**Mus musculus C1qa Complement C1q subcomponent subunit A [P98086]**

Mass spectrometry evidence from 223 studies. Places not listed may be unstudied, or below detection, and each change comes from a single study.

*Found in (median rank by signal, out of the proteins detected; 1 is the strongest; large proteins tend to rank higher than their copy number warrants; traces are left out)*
  aortic arch; no. 120 of 1300 (2 studies, 19 to 210)
  ascites; no. 160 of 1500 (2 studies, 140 to 180)
  cultured microglia; no. 480 of 7000 (1 study)
  blood serum; no. 130 of 350 (7 studies, 110 to 140)
  J774A.1 cells; no. 590 of 5900 (1 study)
  blood plasma; no. 160 of 450 (18 studies, middle half 150 to 190)
  cerebrospinal fluid; no. 300 of 1500 (6 studies, 200 to 340)
  bronchoalveolar lavage fluid; no. 260 of 1100 (1 study)
  synovial fluid; no. 360 of 2000 (1 study)
  blood plasma (Mus musculus with Candida albicans); no. 200 of 450 (1 study)
  peritoneal macrophages; no. 830 of 6800 (1 study)
  afferent mesenteric lymph; no. 190 of 330 (1 study)
  microglia; no. 970 of 6000 (9 studies, middle half 560 to 1400)
  peritoneal exudate cells; no. 1000 of 4700 (1 study)
  splenic red pulp macrophages; no. 1300 of 6400 (1 study)
  dentate gyrus; no. 1100 of 3800 (2 studies, 480 to 1700)
  cecal submucosal edema; no. 820 of 2100 (1 study)
  spinal cord macrophages; no. 1800 of 8400 (1 study)
  subcutaneous white adipose tissue; no. 1600 of 6100 (3 studies, 1400 to 2400)
  bloodstream-form parasites (Trypanosoma brucei brucei with Mus musculus); no. 1500 of 5300 (1 study)
  thoracic aorta; no. 1900 of 7900 (1 study)
  peritoneal mast cells; no. 1500 of 4700 (1 study)
  cortex; no. 1600 of 5400 (2 studies, 890 to 2400)
  back skin dermis; no. 990 of 1900 (1 study)
  preosteoclasts; no. 1800 of 5600 (1 study)
  hypothalamus; no. 2100 of 7100 (3 studies, 1100 to 2800)
  gonadal adipose tissue; no. 2000 of 6400 (1 study)
  hippocampus; no. 1800 of 4800 (28 studies, middle half 1400 to 2600)
  bone marrow-derived macrophages; no. 2000 of 6300 (5 studies, 1500 to 3800)
  neuroblastoma tumor; no. 2400 of 8200 (2 studies, 1000 to 3700)
  gonadal white adipocytes; no. 2300 of 7600 (1 study)
  mammary xenograft tumor (Homo sapiens with Mus musculus); no. 2500 of 8100 (1 study)
  cerebral cortex; no. 2300 of 6600 (9 studies, middle half 1600 to 2800)
  midbrain; no. 2000 of 5100 (1 study)
  striatum; no. 2400 of 6700 (4 studies, 720 to 5500)
  sciatic nerve; no. 2400 of 7000 (3 studies, 950 to 4200)
  aorta; no. 1800 of 4000 (4 studies, 610 to 3100)
  thymus; no. 2600 of 7900 (2 studies, 2400 to 2800)
  tendon; no. 1700 of 3000 (2 studies, 1200 to 2100)
  brain; no. 2500 of 6000 (23 studies, middle half 1900 to 3200)
  liver-recruited macrophages; no. 2200 of 4600 (1 study)
  visceral adipose tissue; no. 2600 of 6300 (2 studies, 1200 to 4000)
  skin; no. 1700 of 2700 (3 studies, 1400 to 5500)
  corpus callosum; no. 2400 of 5100 (2 studies, 2000 to 2800)
  prefrontal cortex; no. 2600 of 6200 (3 studies, 2300 to 4100)
  thalamus; no. 3300 of 8800 (1 study)
  inhibitory forebrain neurons; no. 2100 of 3800 (1 study)
  olfactory bulb; no. 1900 of 2800 (1 study)
  astrocytes; no. 3000 of 6800 (2 studies, 2300 to 3700)
  cortical GFP-negative cells; no. 2100 of 3200 (1 study)
  peripheral nerve; no. 2000 of 2900 (1 study)
  adipose tissue; no. 3000 of 6500 (1 study)
  mesangial cells; no. 2200 of 3500 (1 study)
  colon; no. 3500 of 8200 (2 studies, 3000 to 4100)
  frontal cortex; no. 2600 of 4200 (1 study)
  subcutaneous adipose tissue; no. 3200 of 6200 (2 studies, 1800 to 4500)
  immortalized macrophages; no. 2800 of 4900 (1 study)
  hippocampal CA pyramidal cell layer; no. 2500 of 3800 (1 study)
  spleen; no. 3500 of 7400 (4 studies, 2700 to 4500)
  epididymal white adipose tissue; no. 3000 of 5500 (4 studies, 2900 to 3300)
  immortalized bone marrow-derived macrophages; no. 2900 of 4900 (1 study)
  lung tumor; no. 3200 of 5500 (1 study)
  right atrium; no. 3300 of 5500 (2 studies, 2900 to 3700)
  kidney glomerulus; no. 4100 of 8800 (1 study)
  embryonic stem cells; no. 3500 of 6100 (2 studies, 3200 to 3900)
  heart left ventricle; no. 3300 of 5100 (2 studies, 3100 to 3400)
  nucleus accumbens; no. 3400 of 5400 (1 study)
  left atrium; no. 3400 of 5300 (2 studies, 3200 to 3700)
  lung; no. 4500 of 8800 (4 studies, 2400 to 6300)
  pancreas; no. 4200 of 7400 (2 studies, 3600 to 4800)
  forebrain; no. 4300 of 7600 (1 study)
  brown adipose tissue; no. 4100 of 7000 (2 studies, 3800 to 4400)
  brain endothelial cells; no. 3700 of 5500 (1 study)
  small intestine; no. 3900 of 6000 (2 studies, 3400 to 4400)
  liver; no. 4100 of 6500 (11 studies, middle half 3400 to 4600)
  hippocampal graft (Homo sapiens with Mus musculus); no. 4600 of 7600 (1 study)
  bone marrow; no. 5100 of 7600 (2 studies, 4100 to 6100)
  kidney; no. 5900 of 9200 (2 studies, 4500 to 7300)

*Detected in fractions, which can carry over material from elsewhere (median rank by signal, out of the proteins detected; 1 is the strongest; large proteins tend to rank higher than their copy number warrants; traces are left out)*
  blood serum, extracellular vesicles (Mus musculus with Leishmania infantum); no. 37 of 280 (1 study)
  blood plasma, extracellular vesicles; no. 130 of 1500 (3 studies, 42 to 330)
  bone marrow-derived macrophages, extracellular vesicles; no. 130 of 830 (1 study)
  blood serum, glycoprotein enrichment; no. 140 of 600 (1 study)
  bone marrow-derived macrophages, culture medium; no. 300 of 1200 (1 study)
  blood serum, depleted of abundant proteins; no. 370 of 1700 (2 studies, 220 to 530)
  brain, extracellular vesicles; no. 590 of 3700 (1 study)
  astrocytes, culture medium; no. 630 of 3400 (1 study)
  spinal cord, insoluble fraction; no. 710 of 3800 (1 study)
  cerebral cortex, cytosol; no. 1400 of 8200 (1 study)
  hippocampus, synaptosomes; no. 1300 of 5600 (2 studies, 780 to 1800)
  hippocampus, cytosol; no. 1500 of 7800 (1 study)
  cerebral cortex, synaptosomes; no. 2300 of 8100 (1 study)

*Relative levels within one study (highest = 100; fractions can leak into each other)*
  cultured microglia 100, microglia 68, BV-2 cells 1
  brain 100, liver 62, kidney 28
  subcutaneous white adipose tissue 100, gonadal adipose tissue 65, spleen 49, liver 49, down to lung 18
  dorsal spinal cord 100, sciatic nerve 23, dorsal root ganglion 13, paw skin 10

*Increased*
  high-fat diet vs normal chow diet, in aorta arch of adult male Ldlr-/- mice: 5.3x (n=5)
  high-fat diet vs regular chow diet, 3 months, in aorta of Ldlr-deficient mice: 1.7x (n=4)
  high-fat diet vs regular chow diet, 6 months, in aorta of Ldlr-deficient mice: 3.7x (n=4)
  Candida albicans infection vs naive, in TCRα-deficient mice, in blood plasma of TCRα-deficient mice: 1.6x (n=6)
  yeast infection (72 h) vs naive, in TCRα-knockout mice, in blood plasma of 8-week-old TCRα-knockout mice: 1.6x (n=6)
  caloric restriction vs control diet, in blood plasma of UM-HET3 mice: 1.7x (n=26)
  rapamycin vs control, in blood plasma of UM-HET3 mice: 1.6x (n=26)
  12 days after Trypanosoma brucei brucei infection vs before infection, in control Black mice, in blood plasma of C57BL/6 (Black) mice: 1.8x (n=3)
  adenine-induced chronic kidney disease vs control diet, both vehicle-treated, in blood serum of adult male C57BL/6JCrl mice: 1.8x (n=5)
  adenine-induced chronic kidney disease vs control diet, both vehicle-treated, in tibial bone marrow of adult male C57BL/6JCrl mice: 1.8x (n=5)
  Compound 27 Elovl1 inhibitor (7 days) vs vehicle, in membrane fraction of bone marrow cells from INR leukemic mice co-cultured with bone marrow endothelial cells: 6.6x (n=3)
  LPS plus dexamethasone vs LPS alone (24 h), in bone marrow-derived macrophages differentiated in vitro with M-CSF from C57BL/6J mice: 1.8x (n=4)
  4 weeks vs 1 week of age, in brain of C57BL/6J mice: 4.5x (n=9)
  A30P alpha-synuclein transgenic vs wild type, at 18 months of age, in cerebrospinal fluid of mice: 2.8x (n=6)
  18 months vs 3 months of age, A30P transgenic, in cerebrospinal fluid of mice: 3.3x (n=6)
  DSS colitis day 80 vs healthy, in decellularized extracellular matrix of colon from mice: quantified only in DSS day 80 (n=5)
  lysolecithin lesion at 7 dpi vs no injection, in corpus callosum of mice: 3x (n=4)
  lysolecithin lesion at 14 dpi vs no injection, in corpus callosum of mice: 4.2x (n=5)
  spared nerve injury vs sham, 7 days after surgery, in L3-5 dorsal root ganglia of 4-week-old male mice: 1.9x (n=6)
  spared nerve injury vs sham, 7 days after surgery, in L3-5 dorsal root ganglia of 12-week-old male mice: 2.1x (n=6)
  spared nerve injury vs sham, 10 days after surgery, in L3-5 dorsal root ganglia of 12-week-old female mice: 2.1x (n=6)
  spared nerve injury vs sham, 10 days after surgery, in L3-5 dorsal root ganglia of 12-week-old male mice: 2.5x (n=6); this study has 2 more such comparisons
  8 weeks high-fat diet vs 8 weeks regular chow, in epididymal visceral white adipose tissue of mice: 11x (n=5)
  4 weeks high-fat diet then 4 weeks chow vs 8 weeks regular chow, in epididymal visceral white adipose tissue of mice: 3.8x (n=5)
  RDEB vs wild type, 3-4 weeks old, in forepaws of mice: quantified only in RDEB 4 wk (n=3)
  Nrf2 knockout vs wild type, in hippocampus of mice: 2.2x (n=6)
  5xFAD vs wild type, in hippocampus of mice: 1.7x (n=6)
  5xFAD vs wild type, both placebo-treated, in P2 crude membrane fraction of hippocampus from mice: 1.6x (n=7)
  Tg-SwDI vs wild type, both placebo treated, in hippocampus of female mice: 2.1x (n=4)
  4 weeks vs 1 week of age, in kidney of C57BL/6J mice: 2.4x (n=10)
  liver-specific Uox knockout vs control, in kidney of mice with hepatocyte-specific Uox deletion and control mice: 2.1x (n=6)
  anti-THSD7A IgG vs control IgG, in wild-type mice, in isolated glomeruli of mice: 5x (n=7)
  CCl4 vs olive oil control, in liver of male C57BL/6 mice: 1.7x (n=3)
  hepatocyte-specific Atg7 knockout vs control, in cytoplasmic fraction of livers from 3-month-old C57BL/6 mice: 3.9x
  hepatocyte Atg7 knockout with p62 S351A vs control, in cytoplasmic fraction of livers from 3-month-old C57BL/6 mice: 2.6x
  fast food-mimicking diet vs low-fat diet, both at 22 °C for 16 weeks, in liver of adult male mice: 1.8x (n=6)
  fast food-mimicking diet vs low-fat diet, both at 22 °C for 24 weeks, in liver of adult male mice: 2.4x (n=6)
  bleomycin-induced fibrosis at day 28 vs healthy day 0, in lung tissue of mice: 1.9x (n=4)
  Ba-EVs (periodontitis model) vs control EVs, in extracellular vesicles from mouse macrophage cultures: 2.4x (n=3)
  CpG vs mock, in MutuDC dendritic cell line from mouse: quantified only in CpG (n=3)
  cerulein-induced acute pancreatitis vs sham, in pancreas of mice: 1.9x (n=6)
  Pkp2 conditional knockout vs control, in right ventricle of mice: 1.6x (n=5)
  spared nerve injury vs sham surgery, 7 days after, in sciatic nerve of 4-week-old female mice: 3x (n=6)
  spared nerve injury vs sham surgery, 14 days after, in sciatic nerve of 4-week-old female mice: 2.5x (n=5)
  spared nerve injury vs sham surgery, 14 days after, in sciatic nerve of 4-week-old male mice: 2.8x (n=6)
  4 weeks vs 1 week of age, in spleen of C57BL/6J mice: 1.6x (n=10)

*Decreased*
  malaria-associated ARDS at 7 days post-infection vs uninfected control, in serum of adult male DBA/2 mice: 5x (n=4)
  malaria-associated ARDS at 9 days post-infection vs uninfected control, in serum of adult male DBA/2 mice: 3.1x (n=4)
  malaria-associated ARDS at 7 days post-infection vs uninfected control, in DTT/ACN-treated serum of adult male DBA/2 mice: quantified only in control (n=4)
  malaria-associated ARDS at 9 days post-infection vs uninfected control, in DTT/ACN-treated serum of adult male DBA/2 mice: quantified only in control (n=4); this study has 2 more such comparisons
  pexidartinib (PLX3397) microglia depletion vs untreated control, in cerebrospinal fluid of 3-month-old C57BL/6J mice: 19x (n=9)
  LPS (6 h) vs untreated, in immortalized mouse macrophages (wild type): 2.2x (n=3)
  high-fat diet-induced obesity vs chow-fed control, in inguinal white adipose tissue of adult male C57BL/6J mice: 1.9x (n=5)
  Coxiella burnetii infection vs uninfected, in extracellular vesicles from J774 mouse macrophage cultures: 4x
  NPLC0393 vs no NPLC0393, both with CCl4, in liver of male C57BL/6 mice: 1.4x (n=3)
  hepatocyte Tsc1 knockout vs wild type, in livers of adult female mice after 24 h fasting: 1.5x (n=4)
  lanifibranor (30 mg/kg, 21 days) vs vehicle, in liver of female Lal-/- (lysosomal acid lipase-deficient) mice: 2.4x (n=4)
  p62 T352A knock-in vs p62 wild type, both with hepatocyte Atg7 knockout, in cytoplasmic fraction of livers from 3-month-old C57BL/6 mice: 3.4x
  Neisseria OMVs (50 µg/mL, 24 h) vs PBS, in mouse macrophages in culture: 2.6x (n=3)
  RANKL vs no RANKL, both with M-CSF and arginine, in preosteoclasts derived from mouse bone marrow cells cultured with M-CSF: 2.1x (n=4)
  high-fat diet vs control diet, in subcutaneous white adipose tissue of adult male C57BL/6 mice: 1.8x (n=6)

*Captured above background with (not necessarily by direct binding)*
  anti-RBM5 rabbit antibody pull-down vs no-antibody control, wild type, in brain tissue of wild-type and R6/2 Huntington's disease model mice, co-immunoprecipitation: quantified only in WT RBM5 rabbit Ab (n=4)
  Nb381-DBF (GRID2-targeted) vs MBF-COOH photosensitizer, in biotin-labeled proteins enriched from mouse cerebellum after in vivo photo-proximity labeling with labeling reagent 2: 2.1x (n=2)
  biotin added vs no biotin, after yeast cell uptake, in streptavidin pull-downs from mouse MuTuDC dendritic cells expressing TurboID-IRAP: quantified only in with biotin (n=4)
  PSD-targeted TurboID vs no TurboID, in streptavidin pull-downs from somatosensory cortex of Tlx3-Cre mice (layer 5 IT neurons): quantified only in Tlx3 PSD (n=2)
  PSD-targeted TurboID vs no TurboID, in streptavidin pull-downs from somatosensory cortex of Sim1-Cre mice (layer 5 PT neurons): quantified only in Sim1 PSD (n=2)

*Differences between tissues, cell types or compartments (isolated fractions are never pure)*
  isolated brain endothelial cells vs full brain tissue, in Mus musculus: 2x lower (n=4)
  dorsal spinal cord vs dorsal root ganglia, in Mus musculus: 8x higher (n=6)
  kidney vs brain, in Mus musculus: 3.6x lower (n=2)
  kidney vs liver, ZT4, in Mus musculus nuclear extract: 5.6x higher (n=3)
  liver vs brain, in Mus musculus: 1.6x lower (n=2)